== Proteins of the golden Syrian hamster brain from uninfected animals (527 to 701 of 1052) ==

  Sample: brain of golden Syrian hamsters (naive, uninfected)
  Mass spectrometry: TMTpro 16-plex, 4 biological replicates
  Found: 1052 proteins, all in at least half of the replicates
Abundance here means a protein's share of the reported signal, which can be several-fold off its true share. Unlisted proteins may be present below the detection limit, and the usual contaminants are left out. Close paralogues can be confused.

  CgPICR_013490 (HDGF) [440 ppm]
  I79_012801 (Cytochrome c oxidase subunit 6B1) [440 ppm]
  TUBA1C (Tubulin alpha-1C chain) [430 ppm]
  CgPICR_010208 [430 ppm]
  I79_000940 (ATP synthase subunit d, mitochondrial) [430 ppm]
  CgPICR_000449 (Arp2/3 complex 34 kDa subunit) [430 ppm]
  CgPICR_009619 [430 ppm]
  CgPICR_019950 [430 ppm]
  I79_003173 (Ceramidase) [430 ppm]
  CgPICR_007293 (Cell division control protein 42 homolog) [430 ppm]
  CgPICR_012862 [430 ppm]
  CgPICR_008059 [430 ppm]
  LOC113833874 (Calcium/calmodulin-dependent protein kinase II inhibitor 1) [420 ppm]
  I79_022042 (Arf-GAP domain and FG repeats-containing protein 1) [420 ppm]
  CgPICR_007415 [420 ppm]
  CgPICR_017805 [420 ppm]
  H671_4g11691 (ATP synthase subunit O, mitochondrial) [420 ppm]
  I79_021328 (Aggrecan core protein) [420 ppm]
  CgPICR_014029 [420 ppm]
  H671_4g11473 (Actin-related protein 2/3 complex subunit 1B) [420 ppm]
  CgPICR_007649 (Proteasome subunit beta) [420 ppm]
  I79_001509 (Protein-serine/threonine phosphatase) [420 ppm]
  I79_014194 (Glyoxalase domain-containing protein 4) [420 ppm]
  I79_002358 (Sodium-and chloride-dependent GABA transporter 3) [420 ppm]
  CgPICR_017349 (Glia maturation factor) [420 ppm]
  Slc25a11 (Mitochondrial 2-oxoglutarate/malate carrier protein) [420 ppm]
  H671_2g5997 (Carbonic anhydrase) [420 ppm]
  I79_019082 (Splicing factor 1) [410 ppm]
  CgPICR_014141 (Synaptophysin) [410 ppm]
  CgPICR_011963 [410 ppm]
  CgPICR_017087 [410 ppm]
  H671_1g1921 (Dihydrolipoyl dehydrogenase) [410 ppm]
  Q91Y61 (Ezrin-radixin-moesin-binding phosphoprotein 50) [410 ppm]
  I79_001877 (Actin-depolymerizing factor) [400 ppm]
  GNB1 (Guanine nucleotide-binding protein G(I)/G(S)/G(T) subunit beta-1) [400 ppm]
  CgPICR_005975 (Transgelin) [400 ppm]
  Hnrnpc (Heterogeneous nuclear ribonucleoprotein C-like 1-like isoform 2) [400 ppm]
  CgPICR_015706 (EEA1) [400 ppm]
  CgPICR_018977 [400 ppm]
  I79_022569 (Uncharacterized protein KIAA1211) [400 ppm]
  I79_015387 (Neural cell adhesion molecule 2) [400 ppm]
  H671_1g2591 (Protein bassoon) [390 ppm]
  CgPICR_001750 [390 ppm]
  I79_012224 (Adenylyl cyclase-associated protein) [390 ppm]
  H671_xg20676 (GRIP1-associated protein 1) [390 ppm]
  CgPICR_018897 (4a-hydroxytetrahydrobiopterin dehydratase) [390 ppm]
  Pfdn2 (Prefoldin subunit 2) [390 ppm]
  HK2 (Hexokinase) [390 ppm]
  H671_3g10220 (Ataxin-2-like protein) [390 ppm]
  Septin6 (Septin) [390 ppm]
  H671_7g18220 (Calnexin) [380 ppm]
  I79_016650 (U1 small nuclear ribonucleoprotein 70 kDa) [380 ppm]
  I79_013473 (Prostaglandin E synthase 3) [380 ppm]
  CgPICR_008532 (Homeodomain-only protein) [380 ppm]
  CgPICR_019599 (V-type proton ATPase subunit G) [380 ppm]
  CgPICR_009785 (Tubulin beta chain) [380 ppm]
  Akr1a1 (Aldo-keto reductase family 1 member A1) [380 ppm]
  I79_001919 (Non-specific lipid-transfer protein) [380 ppm]
  CgPICR_000418 (Long-chain specific acyl-CoA dehydrogenase, mitochondrial) [370 ppm]
  H671_3g11200 (Succinate-semialdehyde dehydrogenase) [370 ppm]
  H671_1g1512 (Male-enhanced antigen 1) [370 ppm]
  CgPICR_018150 [370 ppm]
  I79_020170 (Proteasome subunit beta) [370 ppm]
  H671_7g18643 (TATA-binding protein-associated factor 2N-like protein) [370 ppm]
  I79_010490 (Rap1 GTPase-activating protein 1) [370 ppm]
  CgPICR_004158 [370 ppm]
  CgPICR_012698 [370 ppm]
  CgPICR_012019 [370 ppm]
  CgPICR_004506 [360 ppm]
  I79_015746 (AP2-associated protein kinase 1) [360 ppm]
  CgPICR_004959 (CCT-delta) [360 ppm]
  Pvalb (Parvalbumin) [360 ppm]
  CgPICR_019374 (Electron transfer flavoprotein subunit beta) [360 ppm]
  CgPICR_016177 (Inositol-3-phosphate synthase 1) [350 ppm]
  I79_005045 (Isocitrate dehydrogenase) [350 ppm]
  H671_1g1786 (CB1 cannabinoid receptor-interacting protein 1) [350 ppm]
  H671_3g10404 (Putative dnaJ subfamily A member 2-like protein) [350 ppm]
  I79_003830 (Calcium-binding protein p22) [350 ppm]
  H671_1g1397 (Carboxypeptidase E-like protein) [350 ppm]
  CgPICR_008572 [350 ppm]
  I79_004301 (26S proteasome non-ATPase regulatory subunit 9) [350 ppm]
  GNAQ (Guanine nucleotide binding protein q polypeptide) [350 ppm]
  H671_3g9486 (Toll-interacting protein) [350 ppm]
  I79_022621 (Paralemmin-2) [350 ppm]
  CgPICR_009522 (RAB1B) [340 ppm]
  I79_002516 (Wiskott-Aldrich syndrome protein family member) [340 ppm]
  CgPICR_003658 [340 ppm]
  CgPICR_006205 (S-adenosylmethionine synthase) [340 ppm]
  CgPICR_006807 [340 ppm]
  CgPICR_009427 (Ubiquitin thioesterase) [340 ppm]
  CgPICR_013837 (DNA-directed RNA polymerase subunit) [340 ppm]
  H671_5g14802 (cAMP-dependent protein kinase type II-beta regulatory subunit-like protein) [330 ppm]
  H671_4g12868 (Syntaxin-1B-like protein) [330 ppm]
  TCP1 (T-complex protein 1 subunit alpha) [330 ppm]
  H671_8g19533 (T-complex protein 1 subunit eta) [330 ppm]
  I79_021405 (Anion exchange protein) [330 ppm]
  I79_011865 (2-oxoglutarate dehydrogenase E1 component, mitochondrial) [330 ppm]
  I79_014035 (Glycerol-3-phosphate dehydrogenase) [330 ppm]
  CgPICR_011938 [330 ppm]
  I79_017663 (Protein NipSnap-like 2) [330 ppm]
  H671_3g9881 (Glutamate carrier 1) [330 ppm]
  CgPICR_005185 [330 ppm]
  I79_009926 (Aldose reductase) [330 ppm]
  CgPICR_002406 (Claudin) [330 ppm]
  H671_2g7251 (NADH-cytochrome b5 reductase) [320 ppm]
  CgPICR_001216 (Adenosylhomocysteinase) [320 ppm]
  H671_1g2862 (Stromal membrane-associated protein 1) [320 ppm]
  H671_3g8550 (Putative disks large isoform 2) [320 ppm]
  I79_011666 (14-3-3 protein beta/alpha) [320 ppm]
  I79_014020 (Nucleosome assembly protein 1-like 1) [320 ppm]
  I79_013968 (Isocitrate dehydrogenase) [320 ppm]
  CgPICR_015091 (SEPT3) [320 ppm]
  CgPICR_000621 (Protein phosphatase 1 regulatory subunit 22) [320 ppm]
  I79_020113 (40S ribosomal protein S25) [320 ppm]
  CgPICR_004375 (QDPR) [320 ppm]
  I79_013131 (Endoplasmin) [320 ppm]
  I79_003032 (Caprin-1) [320 ppm]
  I79_009507 (Ubiquitin-conjugating enzyme E2 L3) [320 ppm]
  I79_016910 (Platelet-activating factor acetylhydrolase IB subunit gamma) [320 ppm]
  I79_009604 (T-complex protein 1 subunit gamma) [320 ppm]
  I79_010054 (Succinyl-CoA:3-ketoacid-coenzyme A transferase) [310 ppm]
  CgPICR_016927 [310 ppm]
  I79_009748 (Single-stranded DNA-binding protein, mitochondrial) [310 ppm]
  CgPICR_006397 (Enoyl-CoA hydratase) [310 ppm]
  H671_4g13355 (Mitochondrial import inner membrane translocase subunit) [310 ppm]
  Crkl (Crk-like protein) [310 ppm]
  I79_017439 (Triosephosphate isomerase) [310 ppm]
  Rpsa (Small ribosomal subunit protein uS2) [310 ppm]
  I79_006571 (ELKS/RAB6-interacting/CAST family member 1) [310 ppm]
  CgPICR_018363 [310 ppm]
  CgPICR_016496 [300 ppm]
  CgPICR_013453 [300 ppm]
  CgPICR_021079 (Prefoldin subunit 3) [300 ppm]
  CgPICR_015036 [300 ppm]
  I79_003209 (Actin-like protein 3) [290 ppm]
  I79_004325 (Septin-8) [290 ppm]
  Pdxp (Chronophin) [290 ppm]
  CgPICR_008314 [290 ppm]
  CgPICR_016946 [290 ppm]
  I79_011379 (Neurocalcin-delta) [290 ppm]
  I79_019243 (Prefoldin subunit 6) [290 ppm]
  I79_001369 (NmrA domain-containing protein) [290 ppm]
  I79_005887 (Intercellular adhesion molecule 5) [290 ppm]
  I79_014957 (Matrin-3) [290 ppm]
  I79_005459 (Osteonectin) [280 ppm]
  CgPICR_003625 [280 ppm]
  H671_3g9883 (Transaldolase) [280 ppm]
  I79_022210 (Synaptotagmin-7) [280 ppm]
  H671_2g5640 (Protein-L-isoaspartate O-methyltransferase) [280 ppm]
  I79_004074 (V-type proton ATPase subunit D) [280 ppm]
  CgPICR_010524 (Complex I-PDSW) [280 ppm]
  H671_3g9744 (Proteasome subunit alpha type) [280 ppm]
  H671_1g1128 (Voltage-dependent calcium channel subunit alpha-2/delta-1) [280 ppm]
  I79_002776 (Disks large-like 4) [280 ppm]
  CgPICR_012381 (14 kDa phosphohistidine phosphatase) [280 ppm]
  H671_21468 (Peroxiredoxin-1) [270 ppm]
  I79_003749 (Eukaryotic translation initiation factor 3 30 kDa subunit) [270 ppm]
  CgPICR_013726 (ETFA) [270 ppm]
  CgPICR_004820 [270 ppm]
  CgPICR_018336 (Protein-serine/threonine phosphatase) [270 ppm]
  H671_4g11399 (Radixin) [270 ppm]
  I79_016370 (Glutaredoxin-related protein 5) [270 ppm]
  Slc25a4 (ADP/ATP translocase) [270 ppm]
  CgPICR_009404 (4F2 cell-surface antigen heavy chain) [260 ppm]
  I79_006047 (Inorganic diphosphatase) [260 ppm]
  AARS (Alanine--tRNA ligase) [260 ppm]
  I79_020086 (EF-hand domain-containing protein D2) [260 ppm]
  CgPICR_010523 (40S ribosomal protein S2) [260 ppm]
  H671_xg19891 (MAP7 domain-containing protein 2) [260 ppm]
  I79_006608 (Mesencephalic astrocyte-derived neurotrophic factor) [260 ppm]
  H671_xg20663 (RNA-binding motif 3) [260 ppm]
  I79_013425 (Activated leukocyte cell adhesion molecule) [260 ppm]
  CgPICR_004970 (Galectin) [260 ppm]
  I79_002033 (Alpha-2-macroglobulin receptor-associated protein) [250 ppm]
  I79_020192 (Ras GTPase-activating protein-binding protein 2) [250 ppm]